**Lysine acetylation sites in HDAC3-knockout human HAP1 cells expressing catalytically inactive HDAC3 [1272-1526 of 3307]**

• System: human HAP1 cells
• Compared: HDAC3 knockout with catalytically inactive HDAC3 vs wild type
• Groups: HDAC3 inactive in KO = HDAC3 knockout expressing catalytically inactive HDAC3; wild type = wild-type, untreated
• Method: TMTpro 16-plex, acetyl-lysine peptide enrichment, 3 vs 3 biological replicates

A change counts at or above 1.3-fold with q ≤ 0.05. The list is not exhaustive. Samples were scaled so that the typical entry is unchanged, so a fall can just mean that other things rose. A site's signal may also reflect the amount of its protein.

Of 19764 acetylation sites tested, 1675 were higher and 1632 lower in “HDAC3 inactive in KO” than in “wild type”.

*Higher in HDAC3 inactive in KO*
gene	residue	protein id	protein	factor	replicates agreeing	q
NCL	K228	P19338	Nucleolin	1.6x	3/3	0.02
SLC25A22	K80	Q9H936	Mitochondrial glutamate carrier 1	1.6x	2/2	0.04
ZC3H18	K635	Q86VM9	Zinc finger CCCH domain-containing protein 18	1.6x	3/3	0.04
TPR	K1154	P12270	Nucleoprotein TPR	1.6x	3/3	0.02
NCL	K102	P19338	Nucleolin	1.6x	3/3	0.03
TOP1	K148	P11387	DNA topoisomerase 1	1.6x	3/3	0.01
KIAA0232	K1174	Q92628	Uncharacterized protein KIAA0232	1.6x	3/3	0.02
VIM	K373	P08670	Vimentin	1.6x	3/3	0.01
UPP1	K54	Q16831	Uridine phosphorylase 1	1.6x	2/2	0.05
MYH10	K685	P35580	Myosin-10	1.6x	3/3	0.01
PDCD11	K790	Q14690	Protein RRP5 homolog	1.6x	3/3	0.01
ADAM17	K810	P78536	Disintegrin and metalloproteinase domain-containing protein 17	1.6x	2/2	0.03
NFKB2	K741	Q00653	Nuclear factor NF-kappa-B p100 subunit	1.6x	2/2	0.03
DDX24	K835	Q9GZR7	ATP-dependent RNA helicase DDX24	1.6x	3/3	0.02
PIK3R4	K93	Q99570	Phosphoinositide 3-kinase regulatory subunit 4	1.6x	2/2	0.03
ARID1A	K1953	O14497	AT-rich interactive domain-containing protein 1A	1.6x	3/3	0.02
MYBBP1A	K1247	Q9BQG0	Myb-binding protein 1A	1.6x	3/3	0.01
ZNF292	K2633	O60281	Zinc finger protein 292	1.6x	3/3	0.02
RBM15	K762	Q96T37	RNA-binding protein 15	1.6x	3/3	0.02
BRIX1	K110	Q8TDN6	Ribosome biogenesis protein BRX1 homolog	1.6x	3/3	0.009
TET1	K48	Q8NFU7	Methylcytosine dioxygenase TET1	1.6x	3/3	0.02
CTNNA1	K186	P35221	Catenin alpha-1	1.6x	3/3	0.02
BRD2	K760	P25440	Bromodomain-containing protein 2	1.6x	2/2	0.04
ZNF346	K242	Q9UL40	Zinc finger protein 346	1.6x	2/2	0.03
PRKDC	K2908	P78527	DNA-dependent protein kinase catalytic subunit	1.6x	3/3	0.02
GNL3	K79	Q9BVP2	Guanine nucleotide-binding protein-like 3	1.6x	2/2	0.03
PQBP1	K167	O60828	Polyglutamine-binding protein 1	1.6x	2/2	0.03
NCL	K87	P19338	Nucleolin	1.6x	3/3	0.02
MCAM	K398	P43121	Cell surface glycoprotein MUC18	1.6x	2/2	0.03
CDK13	K556	Q14004	Cyclin-dependent kinase 13	1.6x	3/3	0.02
NAT10	K195	Q9H0A0	RNA cytidine acetyltransferase	1.6x	3/3	0.009
NOLC1	K401	Q14978	Nucleolar and coiled-body phosphoprotein 1	1.6x	2/2	0.03
VIM	K439	P08670	Vimentin	1.6x	3/3	0.02
LARP4B	K724	Q92615	La-related protein 4B	1.6x	3/3	0.05
RANBP2	K1985	P49792	E3 SUMO-protein ligase RanBP2	1.6x	3/3	0.05
KBTBD8	K316	Q8NFY9	Kelch repeat and BTB domain-containing protein 8	1.6x	3/3	0.02
CTSZ	K166	Q9UBR2	Cathepsin Z	1.6x	3/3	0.03
ZMYM3	K439	Q14202	Zinc finger MYM-type protein 3	1.6x	3/3	0.02
PPIG	K736	Q13427	Peptidyl-prolyl cis-trans isomerase G	1.6x	3/3	0.01
C18orf21	K178	Q32NC0	UPF0711 protein C18orf21	1.6x	3/3	0.01
RBBP6	K313	Q7Z6E9	E3 ubiquitin-protein ligase RBBP6	1.6x	2/2	0.04
MYH10	K1021	P35580	Myosin-10	1.6x	3/3	0.01
CHD1	K452	O14646	Chromodomain-helicase-DNA-binding protein 1	1.6x	2/2	0.02
USP9X	K1773	Q93008	Ubiquitin carboxyl-terminal hydrolase 9X	1.6x	3/3	0.04
TOP1	K493	P11387	DNA topoisomerase 1	1.6x	2/2	0.03
BRIX1	K53	Q8TDN6	Ribosome biogenesis protein BRX1 homolog	1.6x	3/3	0.01
GLUD1	K503	P00367	Glutamate dehydrogenase 1, mitochondrial	1.6x	3/3	0.01
SMARCC1	K739	Q92922	SWI/SNF complex subunit SMARCC1	1.6x	3/3	0.03
ANKRD11	K33	Q6UB99	Ankyrin repeat domain-containing protein 11	1.6x	3/3	0.01
NCL	K109	P19338	Nucleolin	1.6x	3/3	0.02
UTP20	K1525	O75691	Small subunit processome component 20 homolog	1.6x	2/2	0.03
RRP1	K267	P56182	Ribosomal RNA processing protein 1 homolog A	1.6x	3/3	0.01
SAFB2	K616	Q14151	Scaffold attachment factor B2	1.6x	3/3	0.02
KTN1	K521	Q86UP2	Kinectin	1.6x	2/2	0.04
YAP1	K97	P46937	Transcriptional coactivator YAP1	1.6x	3/3	0.02
NIPBL	K916	Q6KC79	Nipped-B-like protein	1.6x	3/3	0.04
DHCR24	K459	Q15392	Delta(24)-sterol reductase	1.6x	3/3	0.02
NCL	K124	P19338	Nucleolin	1.6x	3/3	0.02
DDX56	K337	Q9NY93	Probable ATP-dependent RNA helicase DDX56	1.6x	3/3	0.02
FUBP3	K87	Q96I24	Far upstream element-binding protein 3	1.6x	2/2	0.02
FBL	K109	P22087	rRNA 2'-O-methyltransferase fibrillarin	1.6x	3/3	0.01
KAT6A	K1101	Q92794	Histone acetyltransferase KAT6A	1.6x	2/2	0.05
WDR76	K73	Q9H967	WD repeat-containing protein 76	1.6x	3/3	0.01
TOP2A	K967	P11388	DNA topoisomerase 2-alpha	1.6x	3/3	0.02
U2AF2	K413	P26368	Splicing factor U2AF 65 kDa subunit	1.6x	3/3	0.02
BRD3	K304	Q15059	Bromodomain-containing protein 3	1.6x	3/3	0.02
RAI1	K624	Q7Z5J4	Retinoic acid-induced protein 1	1.6x	2/2	0.05
PCK2	K234	Q16822	Phosphoenolpyruvate carboxykinase [GTP], mitochondrial	1.6x	3/3	0.04
RBBP6	K1199	Q7Z6E9	E3 ubiquitin-protein ligase RBBP6	1.6x	3/3	0.02
CHD1	K1436	O14646	Chromodomain-helicase-DNA-binding protein 1	1.6x	2/2	0.04
NES	K1605	P48681	Nestin	1.6x	3/3	0.01
TXNDC12	K70	O95881	Thioredoxin domain-containing protein 12	1.6x	3/3	0.02
RALY	K222	Q9UKM9	RNA-binding protein Raly	1.6x	3/3	0.02
BRCA1	K1079	P38398	Breast cancer type 1 susceptibility protein	1.6x	3/3	0.04
TCF20	K1444	Q9UGU0	Transcription factor 20	1.6x	3/3	0.01
KRI1	K582	Q8N9T8	Protein KRI1 homolog	1.6x	2/2	0.02
CENPF	K616	P49454	Centromere protein F	1.6x	2/2	0.03
ENO2	K335	P09104	Gamma-enolase	1.6x	3/3	0.05
ERVK-6	K564	Q7LDI9	Endogenous retrovirus group K member 6 Gag polyprotein	1.6x	2/2	0.04
MAML2	K204	Q8IZL2	Mastermind-like protein 2	1.6x	3/3	0.03
CECR2	K1288	Q9BXF3	Chromatin remodeling regulator CECR2	1.6x	3/3	0.02
BCORL1	K768	Q5H9F3	BCL-6 corepressor-like protein 1	1.6x	3/3	0.04
BIRC5	K78	O15392	Baculoviral IAP repeat-containing protein 5	1.6x	3/3	0.01
ILF3	K297	Q12906	Interleukin enhancer-binding factor 3	1.6x	2/2	0.03
ZMYM3	K533	Q14202	Zinc finger MYM-type protein 3	1.6x	3/3	0.01
CENPC	K80	Q03188	Centromere protein C	1.6x	2/2	0.04
ZMYM3	K489	Q14202	Zinc finger MYM-type protein 3	1.6x	3/3	0.02
TCOF1	K655	Q13428	Treacle protein	1.6x	3/3	0.02
PHF20	K211	Q9BVI0	PHD finger protein 20	1.6x	3/3	0.03
PQBP1	K109	O60828	Polyglutamine-binding protein 1	1.6x	3/3	0.03
RRBP1	K310	Q9P2E9	Ribosome-binding protein 1	1.6x	3/3	0.02
RSL1D1	K109	O76021	Ribosomal L1 domain-containing protein 1	1.6x	3/3	0.01
RAI1	K1497	Q7Z5J4	Retinoic acid-induced protein 1	1.6x	3/3	0.03
ZMYND8	K657	Q9ULU4	MYND-type zinc finger-containing chromatin reader ZMYND8	1.6x	3/3	0.01
HNRNPAB	K101	Q99729	Heterogeneous nuclear ribonucleoprotein A/B	1.6x	3/3	0.02
MYH10	K1256	P35580	Myosin-10	1.6x	3/3	0.01
ATN1	K46	P54259	Atrophin-1	1.6x	3/3	0.02
ARHGAP21	K16	Q5T5U3	Rho GTPase-activating protein 21	1.6x	3/3	0.01
HNRNPL	K538	P14866	Heterogeneous nuclear ribonucleoprotein L	1.6x	2/2	0.03
PODXL	K385	O00592	Podocalyxin	1.6x	2/2	0.04
KMT2B	K2296	Q9UMN6	Histone-lysine N-methyltransferase 2B	1.6x	3/3	0.02
DPF2	K381	Q92785	Zinc finger protein ubi-d4	1.6x	3/3	0.02
CHD1	K1330	O14646	Chromodomain-helicase-DNA-binding protein 1	1.6x	3/3	0.02
AATF	K223	Q9NY61	Protein AATF	1.6x	2/2	0.04
PDIA3	K94	P30101	Protein disulfide-isomerase A3	1.6x	3/3	0.02
ZNF562	K370	Q6V9R5	Zinc finger protein 562	1.6x	2/2	0.05
SURF6	K16	O75683	Surfeit locus protein 6	1.6x	3/3	0.02
POP1	K354	Q99575	Ribonucleases P/MRP protein subunit POP1	1.6x	3/3	0.02
INCENP	K327	Q9NQS7	Inner centromere protein	1.6x	2/2	0.03
PAXBP1	K164	Q9Y5B6	PAX3- and PAX7-binding protein 1	1.6x	3/3	0.01
PUM1	K255	Q14671	Pumilio homolog 1	1.6x	3/3	0.02
PRDM2	K690	Q13029	PR domain zinc finger protein 2	1.6x	3/3	0.02
NVL	K70	O15381	Nuclear valosin-containing protein-like	1.6x	3/3	0.03
NOL11	K344	Q9H8H0	Nucleolar protein 11	1.6x	3/3	0.01
OCIAD2	K41	Q56VL3	OCIA domain-containing protein 2	1.6x	2/2	0.02
TPX2	K158	Q9ULW0	Targeting protein for Xklp2	1.6x	3/3	0.05
PUM1	K8	Q14671	Pumilio homolog 1	1.6x	3/3	0.02
SGO2	K521	Q562F6	Shugoshin 2	1.6x	2/2	0.05
DDX10	K531	Q13206	Probable ATP-dependent RNA helicase DDX10	1.6x	2/2	0.04
TRIM24	K899	O15164	Transcription intermediary factor 1-alpha	1.6x	2/2	0.03
PHF14	K435	O94880	PHD finger protein 14	1.6x	3/3	0.01
HNRNPL	K302	P14866	Heterogeneous nuclear ribonucleoprotein L	1.6x	3/3	0.02
HNRNPM	K239	P52272	Heterogeneous nuclear ribonucleoprotein M	1.6x	3/3	0.02
CBFA2T2	K447	O43439	Protein CBFA2T2	1.6x	3/3	0.01
AURKB	K164	Q96GD4	Aurora kinase B	1.6x	3/3	0.009
POP5	K112	Q969H6	Ribonuclease P/MRP protein subunit POP5	1.6x	2/2	0.03
SON	K139	P18583	Protein SON	1.6x	3/3	0.02

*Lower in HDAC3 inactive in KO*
symbol	residue	accession	protein name	factor	replicates agreeing	q
SSB	K148	P05455	Lupus La protein	1.5x	3/3	0.03
STAT3	K290	P40763	Signal transducer and activator of transcription 3	1.5x	3/3	0.01
MTHFD1	K333	P11586	C-1-tetrahydrofolate synthase, cytoplasmic	1.5x	2/2	0.04
RPL31	K101	P62899	Large ribosomal subunit protein eL31	1.5x	2/2	0.04
VPS45	K418	Q9NRW7	Vacuolar protein sorting-associated protein 45	1.5x	2/2	0.04
VARS1	K560	P26640	Valine--tRNA ligase	1.5x	3/3	0.01
MTHFD1	K28	P11586	C-1-tetrahydrofolate synthase, cytoplasmic	1.5x	3/3	0.03
SRI	K127	P30626	Sorcin	1.5x	2/2	0.03
ACADM	K418	P11310	Medium-chain specific acyl-CoA dehydrogenase, mitochondrial	1.5x	3/3	0.02
PGAM1	K176	P18669	Phosphoglycerate mutase 1	1.5x	3/3	0.03
TPD52L2	K70	O43399	Tumor protein D54	1.5x	3/3	0.01
LGALS3	K176	P17931	Galectin-3	1.5x	3/3	0.01
PAK2	K284	Q13177	Serine/threonine-protein kinase PAK 2	1.5x	2/2	0.04
DNAAF5	K834	Q86Y56	Dynein axonemal assembly factor 5	1.5x	2/2	0.04
ACTR2	K381	P61160	Actin-related protein 2	1.5x	3/3	0.01
CASP7	K177	P55210	Caspase-7	1.5x	3/3	0.02
OTUB1	K115	Q96FW1	Ubiquitin thioesterase OTUB1	1.5x	3/3	0.05
ZNF124	K288	Q15973	Zinc finger protein 124	1.5x	3/3	0.03
AIFM1	K109	O95831	Apoptosis-inducing factor 1, mitochondrial	1.5x	3/3	0.01
USO1	K924	O60763	General vesicular transport factor p115	1.5x	3/3	0.02
CAD	K1211	P27708	Multifunctional protein CAD	1.5x	3/3	0.02
LRRC40	K33	Q9H9A6	Leucine-rich repeat-containing protein 40	1.5x	3/3	0.03
PSMA1	K39	P25786	Proteasome subunit alpha type-1	1.5x	3/3	0.02
PDCD6IP	K234	Q8WUM4	Programmed cell death 6-interacting protein	1.5x	3/3	0.01
RCC2	K188	Q9P258	Protein RCC2	1.5x	3/3	0.03
CASP7	K66	P55210	Caspase-7	1.5x	3/3	0.02
TRIM9	K345	Q9C026	E3 ubiquitin-protein ligase TRIM9	1.5x	3/3	0.01
PPA1	K194	Q15181	Inorganic pyrophosphatase	1.5x	3/3	0.01
DACH1	K232	Q9UI36	Dachshund homolog 1	1.5x	3/3	0.02
BPNT1	K40	O95861	3'(2'),5'-bisphosphate nucleotidase 1	1.5x	2/2	0.04
CCDC25	K148	Q86WR0	Coiled-coil domain-containing protein 25	1.5x	2/2	0.03
PFN2	K126	P35080	Profilin-2	1.5x	2/2	0.03
VPS35	K685	Q96QK1	Vacuolar protein sorting-associated protein 35	1.5x	3/3	0.01
PRPSAP2	K330	O60256	Phosphoribosyl pyrophosphate synthase-associated protein 2	1.5x	3/3	0.02
EIF1	K56	P41567	Eukaryotic translation initiation factor 1	1.5x	3/3	0.02
TLN1	K2454	Q9Y490	Talin-1	1.5x	3/3	0.02
CDC123	K218	O75794	Translation initiation factor eIF2 assembly protein	1.5x	3/3	0.02
PSMA6	K54	P60900	Proteasome subunit alpha type-6	1.5x	3/3	0.03
TLN1	K1522	Q9Y490	Talin-1	1.5x	3/3	0.02
ADSL	K402	P30566	Adenylosuccinate lyase	1.5x	3/3	0.02
HMBS	K74	P08397	Porphobilinogen deaminase	1.5x	3/3	0.02
TSFM	K96	P43897	Elongation factor Ts, mitochondrial	1.5x	3/3	0.01
ACAT2	K194	Q9BWD1	Acetyl-CoA acetyltransferase, cytosolic	1.5x	3/3	0.02
IDE	K223	P14735	Insulin-degrading enzyme	1.5x	3/3	0.02
ACAT1	K78	P24752	Acetyl-CoA acetyltransferase, mitochondrial	1.5x	2/2	0.03
GTPBP1	K243	O00178	GTP-binding protein 1	1.5x	3/3	0.02
PA2G4	K287	Q9UQ80	Proliferation-associated protein 2G4	1.5x	3/3	0.02
SAMHD1	K455	Q9Y3Z3	Deoxynucleoside triphosphate triphosphohydrolase SAMHD1	1.5x	3/3	0.01
CCT6A	K129	P40227	T-complex protein 1 subunit zeta	1.5x	3/3	0.02
PLEC	K2309	Q15149	Plectin	1.5x	2/2	0.04
DCTN1	K242	Q14203	Dynactin subunit 1	1.5x	2/2	0.03
PCLAF	K78	Q15004	PCNA-associated factor	1.5x	3/3	0.01
TKT	K538	P29401	Transketolase	1.5x	3/3	0.03
BZW2	K117	Q9Y6E2	eIF5-mimic protein 1	1.5x	3/3	0.02
USP5	K743	P45974	Ubiquitin carboxyl-terminal hydrolase 5	1.5x	3/3	0.02
TLE4	K89	Q04727	Transducin-like enhancer protein 4	1.5x	3/3	0.01
RELA	K310	Q04206	Transcription factor p65	1.5x	3/3	0.04
EEF1A2	K165	Q05639	Elongation factor 1-alpha 2	1.5x	3/3	0.01
LMNA	K32	P02545	Prelamin-A/C	1.5x	2/2	0.03
L3HYPDH	K208	Q96EM0	Trans-3-hydroxy-L-proline dehydratase	1.5x	2/2	0.04
PPP5C	K97	P53041	Serine/threonine-protein phosphatase 5	1.5x	2/2	0.05
SAMHD1	K11	Q9Y3Z3	Deoxynucleoside triphosphate triphosphohydrolase SAMHD1	1.5x	3/3	0.01
RPS15	K77	P62841	40S ribosomal protein S15	1.5x	3/3	0.03
CFL2	K30	Q9Y281	Cofilin-2	1.5x	3/3	0.03
ZWILCH	K19	Q9H900	Protein zwilch homolog	1.5x	3/3	0.01
HOXA13	K345	P31271	Homeobox protein Hox-A13	1.5x	2/2	0.03
BLMH	K309	Q13867	Bleomycin hydrolase	1.5x	3/3	0.01
USP5	K836	P45974	Ubiquitin carboxyl-terminal hydrolase 5	1.5x	3/3	0.02
BZW2	K192	Q9Y6E2	eIF5-mimic protein 1	1.5x	2/2	0.04
YBX1	K64	P67809	Y-box-binding protein 1	1.5x	3/3	0.02
PRPS2	K280	P11908	Ribose-phosphate pyrophosphokinase 2	1.5x	3/3	0.02
THUMPD3	K59	Q9BV44	tRNA (guanine(6)-N(2))-methyltransferase THUMP3	1.5x	3/3	0.02
SMC2	K424	O95347	Structural maintenance of chromosomes protein 2	1.5x	2/2	0.03
MARCKSL1	K106	P49006	MARCKS-related protein	1.5x	2/2	0.04
NIBAN2	K401	Q96TA1	Protein Niban 2	1.5x	3/3	0.03
UBA2	K504	Q9UBT2	SUMO-activating enzyme subunit 2	1.5x	3/3	0.01
GART	K44	P22102	Trifunctional purine biosynthetic protein adenosine-3	1.5x	2/2	0.03
GPI	K550	P06744	Glucose-6-phosphate isomerase	1.5x	3/3	0.02
GAPDH	K251	P04406	Glyceraldehyde-3-phosphate dehydrogenase	1.5x	3/3	0.03
PTPN11	K198	Q06124	Tyrosine-protein phosphatase non-receptor type 11	1.5x	2/2	0.04
MYDGF	K156	Q969H8	Myeloid-derived growth factor	1.5x	3/3	0.01
ATL1	K379	Q8WXF7	Atlastin-1	1.5x	2/2	0.04
PRDX2	K196	P32119	Peroxiredoxin-2	1.5x	3/3	0.02
BCOR	K1304	Q6W2J9	BCL-6 corepressor	1.5x	2/2	0.05
LDHA	K222	P00338	L-lactate dehydrogenase A chain	1.5x	3/3	0.02
AKR7A2	K128	O43488	Aflatoxin B1 aldehyde reductase member 2	1.5x	3/3	0.02
LMNA	K420	P02545	Prelamin-A/C	1.5x	3/3	0.01
MTR	K525	Q99707	Methionine synthase	1.5x	2/2	0.03
RIPK1	K585	Q13546	Receptor-interacting serine/threonine-protein kinase 1	1.5x	2/2	0.05
CYC1	K318	P08574	Cytochrome c1, heme protein, mitochondrial	1.5x	3/3	0.01
UBA1	K526	P22314	Ubiquitin-like modifier-activating enzyme 1	1.5x	3/3	0.02
THOP1	K220	P52888	Thimet oligopeptidase	1.5x	3/3	0.02
UBA1	K657	P22314	Ubiquitin-like modifier-activating enzyme 1	1.5x	3/3	0.02
CBS	K30	P35520	Cystathionine beta-synthase	1.5x	3/3	0.02
CYRIB	K308	Q9NUQ9	CYFIP-related Rac1 interactor B	1.5x	3/3	0.01
CACYBP	K85	Q9HB71	Calcyclin-binding protein	1.5x	3/3	0.02
CACYBP	K14	Q9HB71	Calcyclin-binding protein	1.5x	3/3	0.01
MARCKS	K87	P29966	Myristoylated alanine-rich C-kinase substrate	1.5x	3/3	0.02
NUTF2	K55	P61970	Nuclear transport factor 2	1.5x	3/3	0.03
EEF1A1	K36	P68104	Elongation factor 1-alpha 1	1.5x	3/3	0.03
SELENOW	K18	P63302	Selenoprotein W	1.5x	2/2	0.03
H4C1	K92	P62805	Histone H4	1.5x	3/3	0.05
MOV10	K539	Q9HCE1	Helicase MOV-10	1.5x	3/3	0.01
VDAC3	K163	Q9Y277	Non-selective voltage-gated ion channel VDAC3	1.5x	3/3	0.03
SMC4	K99	Q9NTJ3	Structural maintenance of chromosomes protein 4	1.5x	3/3	0.02
KLC1	K321	Q07866	Kinesin light chain 1	1.5x	2/2	0.03
FH	K230	P07954	Fumarate hydratase, mitochondrial	1.5x	3/3	0.02
ZFAND1	K129	Q8TCF1	AN1-type zinc finger protein 1	1.5x	3/3	0.02
HSPBP1	K94	Q9NZL4	Hsp70-binding protein 1	1.5x	3/3	0.03
RPL23A	K123	P62750	Large ribosomal subunit protein uL23	1.5x	3/3	0.03
EIF5B	K1152	O60841	Eukaryotic translation initiation factor 5B	1.5x	3/3	0.03
PCNP	K152	Q8WW12	PEST proteolytic signal-containing nuclear protein	1.5x	3/3	0.04
PFAS	K683	O15067	Phosphoribosylformylglycinamidine synthase	1.5x	2/2	0.03
RAB8A	K128	P61006	Ras-related protein Rab-8A	1.5x	3/3	0.02
LYSMD2	K110	Q8IV50	LysM and putative peptidoglycan-binding domain-containing protein 2	1.5x	3/3	0.03
HSPA8	K71	P11142	Heat shock cognate 71 kDa protein	1.5x	3/3	0.02
HSPA1A	K500	P0DMV8	Heat shock 70 kDa protein 1A	1.5x	3/3	0.01
TXLNA	K194	P40222	Alpha-taxilin	1.5x	2/2	0.03
H2AC21	K125	Q8IUE6	Histone H2A type 2-B	1.5x	3/3	0.02
SNX2	K193	O60749	Sorting nexin-2	1.5x	3/3	0.02
MSN	K162	P26038	Moesin	1.5x	3/3	0.03
DPH7	K236	Q9BTV6	Diphthine methyltransferase	1.5x	2/2	0.03
IMPDH2	K109	P12268	Inosine-5'-monophosphate dehydrogenase 2	1.5x	3/3	0.02
HMGB1	K157	P09429	High mobility group protein B1	1.5x	3/3	0.03
NME2	K26	P22392	Nucleoside diphosphate kinase B	1.5x	3/3	0.04
HMGB1	K59	P09429	High mobility group protein B1	1.5x	3/3	0.03
TBC1D4	K525	O60343	TBC1 domain family member 4	1.5x	3/3	0.02
EEA1	K923	Q15075	Early endosome antigen 1	1.5x	2/2	0.03